Hen egg vitelline membrane after 28 days at room temperature compared with freshly laid eggs

The vitelline membrane between yolk and white loses strength during storage, especially at room temperature. Membranes from eggs kept for 28 days at 20°C were compared with those from freshly laid eggs. Each sample pools the washed, freeze-dried membranes of four eggs.

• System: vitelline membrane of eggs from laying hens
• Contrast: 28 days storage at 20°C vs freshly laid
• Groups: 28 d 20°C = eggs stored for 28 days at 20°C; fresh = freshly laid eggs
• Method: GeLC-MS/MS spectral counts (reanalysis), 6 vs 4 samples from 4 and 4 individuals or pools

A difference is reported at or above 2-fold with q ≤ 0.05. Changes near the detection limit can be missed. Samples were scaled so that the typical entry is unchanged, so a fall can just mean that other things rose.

Of 154 proteins compared, 1 was higher and 5 lower in “28 d 20°C” than in “fresh”.

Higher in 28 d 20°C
• OC17, Ovocleidin-17 [11x, 6/6 agree]

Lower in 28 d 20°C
• FRZB, Secreted frizzled-related protein 3 [7.8x, 6/6 agree]
• TNC, Tenascin [6.1x, 6/6 agree]
• SERPINE2, Serpin family E member 2 [5.6x, 6/6 agree]
• PTN, Pleiotrophin [4.8x, 6/6 agree]
• COCH, Cochlin [4x, 6/6 agree]

Ovocleidin-17, an eggshell-associated C-type lectin, increases. The decreases cluster among secreted and extracellular matrix proteins: secreted frizzled-related protein 3, tenascin, serpin E2, pleiotrophin and cochlin. Folds are based on spectral counts and are imprecise for low-abundance proteins.